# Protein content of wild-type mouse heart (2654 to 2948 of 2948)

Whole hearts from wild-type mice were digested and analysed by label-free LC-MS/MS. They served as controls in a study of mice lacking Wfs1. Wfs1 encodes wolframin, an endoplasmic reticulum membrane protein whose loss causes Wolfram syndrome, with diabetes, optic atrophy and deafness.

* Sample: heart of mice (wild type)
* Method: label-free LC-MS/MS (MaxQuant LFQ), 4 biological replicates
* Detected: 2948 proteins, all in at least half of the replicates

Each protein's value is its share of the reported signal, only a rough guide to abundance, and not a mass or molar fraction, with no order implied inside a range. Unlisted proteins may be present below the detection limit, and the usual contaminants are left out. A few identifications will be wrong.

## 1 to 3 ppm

| Gene | Accession | Description |
| --- | --- | --- |
| Abcb6 | Q9DC29 | ATP-binding cassette sub-family B member 6 |
| Abhd12 | Q99LR1 | Lysophosphatidylserine lipase ABHD12 |
| Agrn | A2ASQ1 | Agrin |
| Angptl1/Angptl2 | Q640P2 | Angiopoietin-related protein 1 |
| Ank3 | G5E8K5 | Ankyrin-3 |
| Antxr2 | Q6DFX2 | Anthrax toxin receptor 2 |
| Api5 | O35841 | Apoptosis inhibitor 5 |
| Art4 | Q9CRA0 | Ecto-ADP-ribosyltransferase 4 |
| Atxn2l | Q7TQH0 | Ataxin-2-like protein |
| Chd4 | Q6PDQ2 | Chromodomain-helicase-DNA-binding protein 4 |
| Clec3b | P43025 | Tetranectin |
| Clns1a | Q61189 | Methylosome subunit pICln |
| Commd3 | Q63829 | COMM domain-containing protein 3 |
| Commd5 | Q8R395 | COMM domain-containing protein 5 |
| Dnajc28 | Q8VCE1 | DnaJ homolog subfamily C member 28 |
| Dnajc8 | Q6NZB0 | DnaJ homolog subfamily C member 8 |
| Dnm3 | Q8BZ98 | Dynamin-3 |
| Eef1akmt1 | Q9CY45 | EEF1A lysine methyltransferase 1 |
| Fbxo6 | Q9QZN4 | F-box only protein 6 |
| Fdx2 | Q9CPW2 | Ferredoxin-2, mitochondrial |
| Fhod3 | Q76LL6 | FH1/FH2 domain-containing protein 3 |
| Filip1 | Q9CS72 | Filamin-A-interacting protein 1 |
| Fntb | Q8K2I1 | Protein farnesyltransferase subunit beta |
| Gabarap/Gabarapl1 | Q9DCD6 | Gamma-aminobutyric acid receptor-associated protein |
| Gm20441 | G3UYJ7 | glutathione transferase |
| Hax1 | O35387 | HCLS1-associated protein X-1 |
| Hdgfl3 | Q9JMG7 | Hepatoma-derived growth factor-related protein 3 |
| Homer2 | Q9QWW1 | Homer protein homolog 2 |
| Ilvbl | Q8BU33 | 2-hydroxyacyl-CoA lyase 2 |
| Ipo4 | Q8VI75 | Importin-4 |
| Jchain | P01592 | Immunoglobulin J chain |
| Klc4 | Q9DBS5 | Kinesin light chain 4 |
| Larp1 | Q6ZQ58 | La-related protein 1 |
| Lyrm7 | Q9DA03 | Complex III assembly factor LYRM7 |
| Maoa | Q64133 | Amine oxidase [flavin-containing] A |
| Mospd1 | Q8VEL0 | Motile sperm domain-containing protein 1 |
| Mpp1 | P70290 | 55 kDa erythrocyte membrane protein |
| Mrps14 | Q9CR88 | Small ribosomal subunit protein uS14m |
| Mrps18c | Q8R2L5 | Small ribosomal subunit protein bS18m |
| Mttp | O08601 | Microsomal triglyceride transfer protein large subunit |
| Ncstn | P57716 | Nicastrin |
| Nop56 | Q9D6Z1 | Nucleolar protein 56 |
| Nub1 | P54729 | NEDD8 ultimate buster 1 |
| Nup155 | Q99P88 | Nuclear pore complex protein Nup155 |
| Nup62 | Q63850 | Nuclear pore glycoprotein p62 |
| Ogt | Q8CGY8 | UDP-N-acetylglucosamine--peptide N-acetylglucosaminyltransferase 110 kDa subunit |
| Pam | P97467 | Peptidyl-glycine alpha-amidating monooxygenase |
| Pdcl3 | Q8BVF2 | Phosducin-like protein 3 |
| Pde3a | Q9Z0X4 | cGMP-inhibited 3',5'-cyclic phosphodiesterase 3A |
| Pfas | Q5SUR0 | Phosphoribosylformylglycinamidine synthase |
| Phospho1 | Q8R2H9 | Phosphoethanolamine/phosphocholine phosphatase |
| Pigs | Q6PD26 | GPI-anchor transamidase component PIGS |
| Pon2 | Q62086 | Serum paraoxonase/arylesterase 2 |
| Ppm1g | Q61074 | Protein phosphatase 1G |
| Psme3 | P61290 | Proteasome activator complex subunit 3 |
| Ptbp2 | Q91Z31 | Polypyrimidine tract-binding protein 2 |
| Ptgis | O35074 | Prostacyclin synthase |
| Rasip1 | Q3U0S6 | Ras-interacting protein 1 |
| Rcn3 | Q8BH97 | Reticulocalbin-3 |
| Rpia | P47968 | Ribose-5-phosphate isomerase |
| Rps6ka3 | P18654 | Ribosomal protein S6 kinase alpha-3 |
| Samd4a | Q8CBY1 | Protein Smaug homolog 1 |
| Scfd2 | Q8BTY8 | Sec1 family domain-containing protein 2 |
| Serpina3n/Serpina3g | Q91WP6 | Serine protease inhibitor A3N |
| Sf3b1 | Q99NB9 | Splicing factor 3B subunit 1 |
| Smarcc2 | Q6PDG5 | SWI/SNF complex subunit SMARCC2 |
| Smyd5 | Q3TYX3 | Protein-lysine N-trimethyltransferase SMYD5 |
| Snrpd2 | P62317 | Small nuclear ribonucleoprotein Sm D2 |
| Srp54 | P14576 | Signal recognition particle subunit SRP54 |
| Strn | O55106 | Striatin |
| Sun1 | Q9D666 | SUN domain-containing protein 1 |
| Tbc1d4 | Q8BYJ6 | TBC1 domain family member 4 |
| Tmem33 | Q9CR67 | Transmembrane protein 33 |
| Tomm34 | Q9CYG7 | Mitochondrial import receptor subunit TOM34 |
| Tubb3 | Q9ERD7 | Tubulin beta-3 chain |
| Txnrd3 | Q99MD6 | Thioredoxin reductase 3 |
| Uba2 | Q9Z1F9 | SUMO-activating enzyme subunit 2 |
| Vps13a | Q5H8C4 | Intermembrane lipid transfer protein VPS13A |
| Vps35l | Q8BWQ6 | VPS35 endosomal protein-sorting factor-like |

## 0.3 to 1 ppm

| Gene | Accession | Protein |
| --- | --- | --- |
| Aak1 | Q3UHJ0 | AP2-associated protein kinase 1 |
| Acin1 | Q9JIX8 | Apoptotic chromatin condensation inducer in the nucleus |
| Acot8 | P58137 | Acyl-coenzyme A thioesterase 8 |
| Acsl4 | Q9QUJ7 | Long-chain-fatty-acid--CoA ligase 4 |
| Agt | P11859 | Angiotensinogen |
| Akap8 | Q9DBR0 | A-kinase anchor protein 8 |
| Akt1s1 | Q9D1F4 | Proline-rich AKT1 substrate 1 |
| Alpl | P09242 | Alkaline phosphatase, tissue-nonspecific isozyme |
| Amdhd2 | Q8JZV7 | N-acetylglucosamine-6-phosphate deacetylase |
| Anks1a | P59672 | Ankyrin repeat and SAM domain-containing protein 1A |
| Apex1 | P28352 | DNA repair nuclease/redox regulator APEX1 |
| Arl2 | Q9D0J4 | ADP-ribosylation factor-like protein 2 |
| Armc10 | Q9D0L7 | Armadillo repeat-containing protein 10 |
| Atg5 | Q99J83 | Autophagy protein 5 |
| Atp2b4 | Q6Q477 | Plasma membrane calcium-transporting ATPase 4 |
| Babam2 | Q8K3W0 | BRISC and BRCA1-A complex member 2 |
| Bag5 | Q8CI32 | BAG family molecular chaperone regulator 5 |
| Basp1 | Q91XV3 | Brain acid soluble protein 1 |
| Bst2 | Q8R2Q8 | Bone marrow stromal antigen 2 |
| C9 | P06683 | Complement component C9 |
| Cbfb | Q08024 | Core-binding factor subunit beta |
| Ccar2 | Q8VDP4 | Cell cycle and apoptosis regulator protein 2 |
| Ccdc93 | Q7TQK5 | Coiled-coil domain-containing protein 93 |
| Cdk5rap3 | Q99LM2 | CDK5 regulatory subunit-associated protein 3 |
| Cdkn1b | P46414 | Cyclin-dependent kinase inhibitor 1B |
| Chmp2a | Q9DB34 | Charged multivesicular body protein 2a |
| Chmp3 | Q9CQ10 | Charged multivesicular body protein 3 |
| Ckap5 | A2AGT5 | Cytoskeleton-associated protein 5 |
| Cnn2 | Q08093 | Calponin-2 |
| Coro7 | Q9D2V7 | Coronin-7 |
| Creld1 | Q91XD7 | Protein disulfide isomerase Creld1 |
| Cryzl2 | Q3UNZ8 | Quinone oxidoreductase-like protein 2 |
| Cspg4 | Q8VHY0 | Chondroitin sulfate proteoglycan 4 |
| Dctn5 | Q9QZB9 | Dynactin subunit 5 |
| Dcxr | Q91X52 | L-xylulose reductase |
| Ddx46 | Q569Z5 | Probable ATP-dependent RNA helicase DDX46 |
| Dmpk | P54265 | Myotonin-protein kinase |
| Dnajb11 | Q99KV1 | DnaJ homolog subfamily B member 11 |
| Dnajb2 | Q9QYI5 | DnaJ homolog subfamily B member 2 |
| Dph5 | Q9CWQ0 | Diphthine methyl ester synthase |
| Ece1 | Q4PZA2 | Endothelin-converting enzyme 1 |
| Ecm1 | Q61508 | Extracellular matrix protein 1 |
| Efr3a | Q8BG67 | Protein EFR3 homolog A |
| Eif2b5 | Q8CHW4 | Translation initiation factor eIF2B subunit epsilon |
| Emc3 | Q99KI3 | ER membrane protein complex subunit 3 |
| Emd | O08579 | Emerin |
| Enpep | P16406 | Glutamyl aminopeptidase |
| Exoc8 | Q6PGF7 | Exocyst complex component 8 |
| F11r | O88792 | Junctional adhesion molecule A |
| F13b | Q07968 | Coagulation factor XIII B chain |
| Fhit | O89106 | Bis(5'-adenosyl)-triphosphatase |
| Fhl3 | Q9R059 | Four and a half LIM domains protein 3 |
| Fkbp11 | Q9D1M7 | Peptidyl-prolyl cis-trans isomerase FKBP11 |
| Fkbp8 | O35465 | Peptidyl-prolyl cis-trans isomerase FKBP8 |
| Fxr2 | Q9WVR4 | RNA-binding protein FXR2 |
| Gbf1 | Q6DFZ1 | Golgi-specific brefeldin A-resistance guanine nucleotide exchange factor 1 |
| Gfpt1/Gfpt2 | P47856 | Glutamine--fructose-6-phosphate aminotransferase [isomerizing] 1 |
| Git1 | Q68FF6 | ARF GTPase-activating protein GIT1 |
| Gmppa | Q922H4 | Mannose-1-phosphate guanylyltransferase regulatory subunit alpha |
| Gna13 | P27601 | Guanine nucleotide-binding protein subunit alpha-13 |
| Gna14 | P30677 | Guanine nucleotide-binding protein subunit alpha-14 |
| Gnpat | P98192 | Dihydroxyacetone phosphate acyltransferase |
| Golga3 | P55937 | Golgin subfamily A member 3 |
| Golph3/Golph3l | Q9CRA5 | Golgi phosphoprotein 3 |
| Gstm4 | Q8R5I6 | Glutathione S-transferase Mu 4 |
| Gtf2i | Q9ESZ8 | General transcription factor II-I |
| Gucy1b1 | O54865 | Guanylate cyclase soluble subunit beta-1 |
| Guf1 | Q8C3X4 | Translation factor Guf1, mitochondrial |
| Hacd2 | Q9D3B1 | Very-long-chain (3R)-3-hydroxyacyl-CoA dehydratase 2 |
| Hacd3 | Q8K2C9 | Very-long-chain (3R)-3-hydroxyacyl-CoA dehydratase 3 |
| Hdac6 | Q9Z2V5 | Protein deacetylase HDAC6 |
| Hdgfl2 | Q3UMU9 | Hepatoma-derived growth factor-related protein 2 |
| Hip1 | Q8VD75 | Huntingtin-interacting protein 1 |
| Hnrnpll | Q921F4 | Heterogeneous nuclear ribonucleoprotein L-like |
| Hpcal1 | P62748 | Hippocalcin-like protein 1 |
| Hsbp1 | Q9CQZ1 | Heat shock factor-binding protein 1 |
| Iah1 | Q9DB29 | Isoamyl acetate-hydrolyzing esterase 1 homolog |
| Insr | P15208 | Insulin receptor |
| Irf3 | P70671 | Interferon regulatory factor 3 |
| Itga5 | P11688 | Integrin alpha-5 |
| Jagn1 | Q5XKN4 | Protein jagunal homolog 1 |
| Khk | P97328 | Ketohexokinase |
| Kif13a | Q9EQW7 | Kinesin-like protein KIF13A |
| Kifbp | Q6ZPU9 | KIF-binding protein |
| Ldhd | Q7TNG8 | Probable D-lactate dehydrogenase, mitochondrial |
| Lemd2 | Q6DVA0 | LEM domain-containing protein 2 |
| Lmf2 | Q8C3X8 | Lipase maturation factor 2 |
| Lpin1 | Q91ZP3 | Phosphatidate phosphatase LPIN1 |
| Lrrc10 | Q8K3W2 | Leucine-rich repeat-containing protein 10 |
| Lrrfip2 | Q91WK0 | Leucine-rich repeat flightless-interacting protein 2 |
| Luc7l2 | Q7TNC4 | Putative RNA-binding protein Luc7-like 2 |
| Lztfl1 | Q9JHQ5 | Leucine zipper transcription factor-like protein 1 |
| Mcrip2 | Q9CQB2 | MAPK regulated corepressor interacting protein 2 |
| Metap1d | Q9CPW9 | Methionine aminopeptidase 1D, mitochondrial |
| Mief2 | Q5NCS9 | Mitochondrial dynamics protein MID49 |
| Minpp1 | Q9Z2L6 | Multiple inositol polyphosphate phosphatase 1 |
| Mrc2 | Q64449 | C-type mannose receptor 2 |
| Mta2 | Q9R190 | Metastasis-associated protein MTA2 |
| Mthfs | Q9D110 | 5-formyltetrahydrofolate cyclo-ligase |
| Mybbp1a | Q7TPV4 | Myb-binding protein 1A |
| Myl12a | Q6ZWQ9 | Myosin, light chain 12A, regulatory, non-sarcomeric |
| Naa25 | Q8BWZ3 | N-alpha-acetyltransferase 25, NatB auxiliary subunit |
| Nfic/Nfia | P70255 | Nuclear factor 1 C-type |
| Nrdc | Q8BHG1 | Nardilysin |
| Nudt4/Nudt11/Nudt10 | Q8R2U6 | Diphosphoinositol polyphosphate phosphohydrolase 2 |
| Nudt5 | Q9JKX6 | ADP-sugar pyrophosphatase |
| Nup153 | E9Q3G8 | Nuclear pore complex protein Nup153 |
| Odr4 | Q4PJX1 | Protein odr-4 homolog |
| Optn | Q8K3K8 | Optineurin |
| Otud4 | B2RRE7 | OTU domain-containing protein 4 |
| P4ha1 | Q60715 | Prolyl 4-hydroxylase subunit alpha-1 |
| Pabpn1 | Q8CCS6 | Polyadenylate-binding protein 2 |
| Parp3 | Q3ULW8 | Protein mono-ADP-ribosyltransferase PARP3 |
| Pck2 | Q8BH04 | Phosphoenolpyruvate carboxykinase [GTP], mitochondrial |
| Pcnp | Q6P8I4 | PEST proteolytic signal-containing nuclear protein |
| Pex14 | Q9R0A0 | Peroxisomal membrane protein PEX14 |
| Pgk2 | P09041 | Phosphoglycerate kinase 2 |
| Pik3r1 | P26450 | Phosphatidylinositol 3-kinase regulatory subunit alpha |
| Plvap | Q91VC4 | Plasmalemma vesicle-associated protein |
| Pofut1 | Q91ZW2 | GDP-fucose protein O-fucosyltransferase 1 |
| Poglut3 | G5E897 | Protein O-glucosyltransferase 3 |
| Polr2a | P08775 | DNA-directed RNA polymerase II subunit RPB1 |
| Pon1 | P52430 | Serum paraoxonase/arylesterase 1 |
| Ppat | Q8CIH9 | Amidophosphoribosyltransferase |
| Ppih | Q9D868 | Peptidyl-prolyl cis-trans isomerase H |
| Ppm1e | Q80TL0 | Protein phosphatase 1E |
| Ppp1r14b | Q62084 | Protein phosphatase 1 regulatory subunit 14B |
| Ppp3cb | P48453 | Serine/threonine-protein phosphatase 2B catalytic subunit beta isoform |
| Psmb9 | P28076 | Proteasome subunit beta type-9 |
| Psmd10 | Q9Z2X2 | 26S proteasome non-ATPase regulatory subunit 10 |
| Pspc1 | Q8R326 | Paraspeckle component 1 |
| Ptgfrn | Q9WV91 | Prostaglandin F2 receptor negative regulator |
| Pts | Q9R1Z7 | 6-pyruvoyl tetrahydrobiopterin synthase |
| Q6PIU9 | Q6PIU9 | Uncharacterized protein FLJ45252 homolog |
| Rab22a | P35285 | Ras-related protein Rab-22A |
| Rab3gap1 | Q80UJ7 | Rab3 GTPase-activating protein catalytic subunit |
| Rbbp4 | Q60972 | Histone-binding protein RBBP4 |
| Rcn2 | Q8BP92 | Reticulocalbin-2 |
| Relch | Q148V7 | RAB11-binding protein RELCH |
| Rhob | P62746 | Rho-related GTP-binding protein RhoB |
| Rhog | P84096 | Rho-related GTP-binding protein RhoG |
| Rimoc1 | Q8BR90 | RAB7A-interacting MON1-CCZ1 complex subunit 1 |
| Rmdn3 | Q3UJU9 | Regulator of microtubule dynamics protein 3 |
| Rnase4 | Q9JJH1 | Ribonuclease 4 |
| Rock1 | P70335 | Rho-associated protein kinase 1 |
| Rprd1b | Q9CSU0 | Regulation of nuclear pre-mRNA domain-containing protein 1B |
| Rwdd1 | Q9CQK7 | RWD domain-containing protein 1 |
| Safb | D3YXK2 | Scaffold attachment factor B1 |
| Scoc | Q78YZ6 | Short coiled-coil protein |
| Sdf2 | Q9DCT5 | Stromal cell-derived factor 2 |
| Selenow | P63300 | Selenoprotein W |
| Sephs2 | P97364 | Selenide, water dikinase 2 |
| Serpinf1 | P97298 | Pigment epithelium-derived factor |
| Setd3 | Q91WC0 | Actin-histidine N-methyltransferase |
| Snapin | Q9Z266 | SNARE-associated protein Snapin |
| Snrpe | P62305 | Small nuclear ribonucleoprotein E |
| Snx1 | Q9WV80 | Sorting nexin-1 |
| Sparcl1 | P70663 | SPARC-like protein 1 |
| Spryd7 | Q3TFQ1 | SPRY domain-containing protein 7 |
| Srp68 | Q8BMA6 | Signal recognition particle subunit SRP68 |
| Stard7 | Q8R1R3 | StAR-related lipid transfer protein 7, mitochondrial |
| Syn1 | O88935 | Synapsin-1 |
| Tbcc | Q8VCN9 | Tubulin-specific chaperone C |
| Tgfb1i1 | Q62219 | Transforming growth factor beta-1-induced transcript 1 protein |
| Tmed3 | Q78IS1 | Transmembrane emp24 domain-containing protein 3 |
| Tmem126b | Q9D1R1 | Complex I assembly factor TMEM126B, mitochondrial |
| Tmem205 | Q91XE8 | Transmembrane protein 205 |
| Tor1b | Q9ER41 | Torsin-1B |
| Trappc2 | Q9CQP2 | Trafficking protein particle complex subunit 2 |
| Trim25 | Q61510 | E3 ubiquitin/ISG15 ligase TRIM25 |
| Ttc38 | A3KMP2 | Tetratricopeptide repeat protein 38 |
| Ttc7b | E9Q6P5 | Tetratricopeptide repeat protein 7B |
| Uba6 | Q8C7R4 | Ubiquitin-like modifier-activating enzyme 6 |
| Uba7 | Q9DBK7 | Ubiquitin-like modifier-activating enzyme 7 |
| Ublcp1 | Q8BGR9 | Ubiquitin-like domain-containing CTD phosphatase 1 |
| Ufl1 | Q8CCJ3 | E3 UFM1-protein ligase 1 |
| Upp1 | P52624 | Uridine phosphorylase 1 |
| Usp39 | Q3TIX9 | Ubiquitin carboxyl-terminal hydrolase 39 |
| Vars2 | Q3U2A8 | Valine--tRNA ligase, mitochondrial |
| Zc3h15 | Q3TIV5 | Zinc finger CCCH domain-containing protein 15 |

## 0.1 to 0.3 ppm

| Gene | Accession | Protein |
| --- | --- | --- |
| Acot11 | Q8VHQ9 | Acyl-coenzyme A thioesterase 11 |
| Asb13 | Q8VBX0 | Ankyrin repeat and SOCS box protein 13 |
| Asb2 | Q8K0L0 | Ankyrin repeat and SOCS box protein 2 |
| Bmp10 | Q9R229 | Bone morphogenetic protein 10 |
| Cad | B2RQC6 | Multifunctional protein CAD |
| Casp6 | O08738 | Caspase-6 |
| Ccar1 | Q8CH18 | Cell division cycle and apoptosis regulator protein 1 |
| CEFIP | D3Z1D3 | Cardiac-enriched FHL2-interacting protein |
| Ddrgk1 | Q80WW9 | DDRGK domain-containing protein 1 |
| Dkc1 | Q9ESX5 | H/ACA ribonucleoprotein complex subunit DKC1 |
| Epha4 | Q03137 | Ephrin type-A receptor 4 |
| Gnao1 | P18872 | Guanine nucleotide-binding protein G(o) subunit alpha |
| Grn | P28798 | Progranulin |
| Gucy1a1 | Q9ERL9 | Guanylate cyclase soluble subunit alpha-1 |
| Hexa | P29416 | Beta-hexosaminidase subunit alpha |
| Hlcs | Q920N2 | Biotin--protein ligase |
| Hp | Q61646 | Haptoglobin |
| Irgq | Q8VIM9 | Immunity-related GTPase family Q protein |
| Kpna2 | P52293 | Importin subunit alpha-1 |
| Lsm5 | P62322 | U6 snRNA-associated Sm-like protein LSm5 |
| Ltbp1 | Q8CG19 | Latent-transforming growth factor beta-binding protein 1 |
| Mia3 | Q8BI84 | Transport and Golgi organization protein 1 homolog |
| Mocs1 | Q5RKZ7 | Molybdenum cofactor biosynthesis protein 1 |
| Myl7 | Q9QVP4 | Myosin regulatory light chain 2, atrial isoform |
| Nrbp2 | Q91V36 | Nuclear receptor-binding protein 2 |
| Nup205 | A0A0J9YUD5 | Nucleoporin 205 |
| Osbpl11 | Q8CI95 | Oxysterol-binding protein-related protein 11 |
| Pcsk1n | Q9QXV0 | ProSAAS |
| Pdk3 | Q922H2 | [Pyruvate dehydrogenase (acetyl-transferring)] kinase isozyme 3, mitochondrial |
| Ptpn23 | Q6PB44 | Tyrosine-protein phosphatase non-receptor type 23 |
| Sec24b | Q80ZX0 | SEC24 homolog B, COPII coat complex component |
| Styxl2 | Q148W8 | Serine/threonine/tyrosine-interacting-like protein 2 |
| Tcerg1 | Q8CGF7 | Transcription elongation regulator 1 |
| Thrap3 | Q569Z6 | Thyroid hormone receptor-associated protein 3 |
| Trappc5 | Q9CQA1 | Trafficking protein particle complex subunit 5 |
| Ubr2 | Q6WKZ8 | E3 ubiquitin-protein ligase UBR2 |